Nitrosoguanidine resistance protein SNG1 (SNG1), Saccharomyces cerevisiae

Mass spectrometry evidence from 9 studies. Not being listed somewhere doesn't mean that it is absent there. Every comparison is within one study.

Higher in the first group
* wild-type Saccharomyces cerevisiae cells grown in SCD medium | tunicamycin (4 h) vs untreated | quantified only in WT tunicamycin 4 h (n=4)
* wild-type Saccharomyces cerevisiae cells grown in SCD medium | tunicamycin (4 h) vs untreated, in rpn4 deletion cells | quantified only in rpn4 tunicamycin 4 h (n=4)
* W303 Saccharomyces cerevisiae cells synchronized in G1 with alpha factor and released | nocodazole mitotic arrest (90 min) vs early S-phase (30 min) after release from G1 | 2.8× (n=3)
* whole-cell homogenate of Saccharomyces cerevisiae (strain SSY122) cells grown in SCD medium | 2 ug/ml tunicamycin (3 h) vs untreated | quantified only in tunicamycin (n=3)

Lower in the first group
* Saccharomyces cerevisiae cells | 37 °C for 60 min vs 25 °C, Hsf1-depleted Msn2/4-deleted cells | 1.9× (n=3)
* clarified lysate of Saccharomyces cerevisiae BY4742 cells from log-phase culture | desiccated and rehydrated soluble fraction vs total lysate | quantified only in total lysate (n=3)

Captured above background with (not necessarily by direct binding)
* streptavidin pull-downs of desthiobiotin-labeled proteins from Saccharomyces cerevisiae cells | DestniID-Odc1 proximity labeling vs empty-vector control | quantified only in DestniID-Odc1 (n=3)

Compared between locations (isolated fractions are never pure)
* Saccharomyces cerevisiae cells expressing Elo3 bait grown in SCD complete medium | Elo3-isolated ER membranes vs whole cell lysate | 9× higher (n=3)
* Saccharomyces cerevisiae cells expressing Rtn1 bait grown in SCD complete medium | Rtn1-isolated ER membranes vs whole cell lysate | 9.8× higher (n=3)

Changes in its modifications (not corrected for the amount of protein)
* S10 phosphorylation (P46950): Saccharomyces cerevisiae BY4741 cells | starvation vs exponential growth | 7.5× lower (n=2)
* S4 phosphorylation (P46950): Saccharomyces cerevisiae BY4741 cells | starvation vs exponential growth | 3.1× lower (n=2)
* S51 phosphorylation (P46950): W303 Saccharomyces cerevisiae cells synchronized in G1 with alpha factor and released | nocodazole mitotic arrest (90 min) vs early S-phase (30 min) after release from G1 | 3.3× higher (n=3)
* T91 phosphorylation (P46950): W303 Saccharomyces cerevisiae cells synchronized in G1 with alpha factor and released | nocodazole mitotic arrest (90 min) vs early S-phase (30 min) after release from G1 | 5.4× higher (n=3)
* T91 phosphorylation (P46950): Saccharomyces cerevisiae cells grown in SD medium | 8 days of starvation vs exponential growth, both untreated | 3.2× lower (n=3)
* T91 phosphorylation (P46950): Saccharomyces cerevisiae BY4741 cells | starvation vs exponential growth | 4× lower (n=2)